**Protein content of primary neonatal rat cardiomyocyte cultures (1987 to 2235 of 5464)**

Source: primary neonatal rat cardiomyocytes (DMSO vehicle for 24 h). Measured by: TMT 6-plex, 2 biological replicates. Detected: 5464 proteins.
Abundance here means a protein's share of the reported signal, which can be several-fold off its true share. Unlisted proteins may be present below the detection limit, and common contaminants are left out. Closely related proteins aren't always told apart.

gene	accession	share (ppm)
Uba3	Q99MI7	100
Osbpl3	D3ZHZ3	100
Abcf2	F1M8H5	100
Hint2	D4AB01	100
Crip1	P63255	100
Nup205	D4A7R3	100
Cops6	D3ZI16	100
Rbm25	F1LT30	100
Homer3	Q9Z2X5	100
Tmsb10	P63312	100
Gnai2	P04897	100
Ccs	Q9JK72	100
Fdxr	P56522	100
Mtx2	Q5U1Z9	100
Cox7a2l	D3ZYX8	100
Galns	Q32KJ6	100
Rsu1	D4A8F2	100
Dcps	Q3B8P4	100
Smc4	F1MAD9	100
Fkbp7	D3Z9M5	100
Ssbp1	P28042	100
Vcpip1	Q8CF97	100
Adprhl2	B0K017	100
Chmp3	Q8CGS4	100
Ndufb10	D4A0T0	100
Rab11fip5	D3ZJ63	100
Baiap2l1	Q3KR97	100
Ddc	P14173	100
Gja1	P08050	100
Scrn1	Q6AY84	100
Cdc123	Q62834	100
Tial1	Q5BJN3	100
Larp4b	D3ZF45	100
Gbf1	F1M8X9	100
Pir	Q5M827	100
Ict1	D3ZDP2	100
Celf2	Q792H5	100
Pak1	P35465	100
Arl8b	Q66HA6	100
Lsm2	Q6MG66	100
UPSP:K1CJ_HUMAN	UPSP:K1CJ_HUMAN	100
Sirt2	Q5RJQ4	100
Snx12	D4A719	100
Clybl	Q5I0K3	100
Nup214	D4ACK1	100
Gripap1	Q9JHZ4	100
Atp13a1	G3V7I3	100
RGD1563084	F1MAE3	100
Nenf	Q6IUR5	100
Pabpn1	G3V7Z8	100
Sphkap	P0C6C0	99
Myo1e	Q63356	99
Mypn	D4A7X7	99
Impdh1	D3ZLZ7	99
Napg	D4A0E2	99
Rmdn1	Q4G069	99
Naa35	Q6DKG0	99
Ap3d1	B5DFK6	99
Manba	Q4FZV0	99
Tmem2	D3ZZ19	98
Camk2g	P11730	98
Dnajb1	D3ZUU5	98
Mta1	Q62599	98
Raver1	Q5XI28	98
Skiv2l2	D4AE49	98
Emd	Q6PCU4	98
Acot13	D3ZA93	98
Emc8	Q5FVL2	98
Tbc1d9b	F1LRL4	98
Ccdc6	D4AEK9	98
Epha2	D3ZBN3	98
Fam114a2	D3ZC89	97
Hsd17b12	Q6P7R8	97
App	P08592	97
Tep1	O08653	97
Eif2b5	Q64350	97
Zranb2	O35986	97
Necap1	P69682	97
Ppp3r1	P63100	97
Eloa	Q63187	97
Gga2	G3V8F7	97
Ctsh	P00786	97
Hm13	D3ZP98	97
Ogfr	Q9QXY4	97
Rrad	G3V7K9	96
Acyp2	P35745	96
Cbx1	D4A3T3	96
Itga6	G3V991	96
Git1	Q9Z272	96
Akap8	Q63014	96
Snrnp40	D4A944	96
Mki67	D4A0Y6	96
Ghitm	Q5XIA8	96
Lypla1	P70470	96
Arih1	D3ZXL1	96
Pds5a	A4L9P7	95
Pmm1	Q5RK25	95
Thumpd1	Q5M943	95
Snx4	E9PU13	95
Cdc42bpa	O54874	95
Atp5pf	P21571	95
Mt-nd5	Q8SEZ0	95
Fam114a1	D4A777	95
Mat2b	Q5U2R0	95
Atp5mf	D3ZAF6	95
Isca1	Q80W96	95
Fnbp1	Q8R511	95
Arid1a	D4A3E3	95
Pdcl3	Q4KLJ8	95
Rtn4ip1	B2GUZ6	95
Akt2	P47197	95
Mecp2	Q00566	94
Stk38l	A4GW50	94
Setd3	G3V6U9	94
Ehd2	Q4V8H8	94
Cog2	D3ZT01	94
Itih2	D3ZFH5	94
Anxa6	D4ABR6	94
M6pr	Q6AY20	94
Ppp1cb	P62142	94
Ppat	P35433	94
Acbd6	Q5RJK8	94
Tnrc6b	F1LV37	94
Rab4a	P05714	94
Ppp1r18	G3V629	94
Sord	P27867	93
Mpst	P97532	93
Ndufb9	B2RYW3	93
Sfxn1	Q63965	93
Coq5	Q4G064	93
Mfn1	Q8R4Z9	93
Arf4	P61751	93
Stau1	Q9ET50	93
Grb10	P0CE43	93
Llgl2	B2GV09	92
Sf3a2	Q6AXT8	92
Wipf3	Q9Z0G8	92
Nudt19	Q6AYD9	92
Slc25a10	O89035	92
Eif3f	D4AC36	92
Uap1l1	B5DEH4	92
Ehbp1	F1LVX2	92
Rnf14	Q3ZAU6	92
Wbp11	Q5PQQ2	92
Pafah1b2	O35264	92
Rtcd1	Q68FS8	92
Hspb2	O35878	92
Osgep	Q9WVS2	92
Smpdl3b	Q4V7D9	92
Sun2	D3ZTT7	92
Sub1	Q63396	92
Ctr9	G3V897	92
Csnk2a1	P19139	92
Exosc10	D4A1X2	92
Myo9b	Q63358	92
Sparc	P16975	92
Lin7c	Q792I0	92
Psap	P10960	91
Lig3	Q5U2M4	91
Rhot2	Q7TSA0	91
Ltbp1	Q00918	91
Ndufaf1	F1LWG4	91
Rtn3	Q6RJR6	91
Prkra	G3V7J2	91
LOC100910130	G3V9M8	91
Tpd52	F1MAB9	91
Smap2	B1WBX6	91
Aamdc	D3ZZQ4	91
Rad50	Q9JIL8	91
Usp10	Q3KR59	91
Cr1l	Q63135	91
Rcsd1	F1M4V3	91
Zfp330	D3ZSN4	91
Arrb1	P29066	91
Atox1	Q9WUC4	90
Pnkp	Q6AXV0	90
Fstl1	Q62632	90
Exoc8	O54924	90
Syap1	Q6AYB6	90
Mipep	Q01992	90
Jpt1	Q6AXU6	90
Txn2	P97615	90
Nek9	D3ZJT2	90
Ehd3	Q8R491	90
Bag1	B0K019	90
Upp1	Q499V1	90
Mthfd2	D4A1Y5	89
Adprh	Q02589	89
Rbmxrtl	P84586	89
Gpx4	P36970	89
Fbn1	G3V9M6	89
Slc2a1	P11167	89
Oxr1	Q4V8B0	89
Spats2l	Q5U2T3	89
Ppp6c	Q64620	89
Pon2	Q6AXM8	89
Atp6v0d1	Q5M7T6	89
Mrps30	D4A833	89
Col6a2	F1LNH3	89
Rasa1	P50904	89
Tp53bp1	F1M842	88
Pdpk1	O55173	88
Sntb2	D3ZMX6	88
Lpl	Q06000	88
Abcb7	Q704E8	88
Pgm5	D3ZVR9	88
Ampd3	O09178	88
Mri1	Q5HZE4	88
Scyl2	D4A1Y0	88
Ube3c	D3ZHB7	88
Uchl3	Q91Y78	88
RGD1560871	D3Z981	88
Sap18	G3V7F6	88
Ca2	P27139	88
Uqcrh	Q5M9I5	88
Rela	Q7TQN4	88
Acad10	F1LSP2	88
Rbm3	Q925G0	87
Dynll1	P63170	87
Prp4k	Q5RKH1	87
Fkbp15	D4AE06	87
Tmx3	M0R402	87
Cops8	Q6P4Z9	87
Dnajc7	G3V8B8	87
UPSP:K22E_HUMAN	UPSP:K22E_HUMAN	87
Smu1	Q99M63	87
Kif13a	D3ZM20	87
Mrpl12	D3ZXF9	87
Acox3	Q63448	86
Arhgap5	Q6TUE6	86
Strn4	F1M6V8	86
Pml	F1M589	86
Sec24a	D3ZZA8	86
Dhfr	Q920D2	86
Pelo	Q5XIP1	86
Uba5	Q5M7A4	86
Dnajb5	D3ZB76	86
Adi1	Q562C9	86
Pcca	F1M8L5	86
Agpat3	G3V648	86
Nup54	P70582	85
Cmas	Q5M963	85
Gnl3	Q811S9	85
Gnaq	P82471	85
Mrpl13	Q5XFW4	85
Cwf19l1	D3Z863	85
Sorbs3	Q5XIL4	85
Gtf2f1	Q6AY96	85
Swap70	D3ZRE7	85